# nrdR Transcriptional repressor NrdR, Pseudomonas aeruginosa [Q9HWX1]

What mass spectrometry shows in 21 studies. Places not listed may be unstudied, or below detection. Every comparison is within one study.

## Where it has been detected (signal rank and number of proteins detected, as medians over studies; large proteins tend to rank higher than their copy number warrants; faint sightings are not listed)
- cultured cells (Pseudomonas aeruginosa with Pseudomonas phage phiKZ) [no. 1100 of 3000 (2 studies, 1000 to 1100)]
- cultured cells [no. 1000 of 2600 (18 studies, middle half 800 to 1400)]
- cultured cells (Pseudomonas aeruginosa with Pseudomonas phage WCHPA-P1) [no. 1300 of 3400 (1 study)]
- intracellular in epithelial cells (Pseudomonas aeruginosa with Homo sapiens) [no. 2000 of 4200 (1 study)]

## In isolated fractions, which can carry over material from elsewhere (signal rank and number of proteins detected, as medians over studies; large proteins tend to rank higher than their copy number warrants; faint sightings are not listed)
- cultured cells, membranes [no. 920 of 3600 (1 study)]

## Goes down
- carbenicillin (4 h) vs untreated 4 h control [Pseudomonas aeruginosa clinical isolate LESB58 grown in cation-adjusted Mueller-Hinton broth]: 1.5-fold (n=4)
- oxaborole-resistant mutant 11 vs wild type [Pseudomonas aeruginosa cultured in LB medium to early stationary phase]: 1.7-fold (n=4)
- nutrient-replete growth vs 48 h nitrogen starvation [Pseudomonas aeruginosa UCBPP-PA14 cells in MOPS minimal medium]: 1.7-fold (n=4)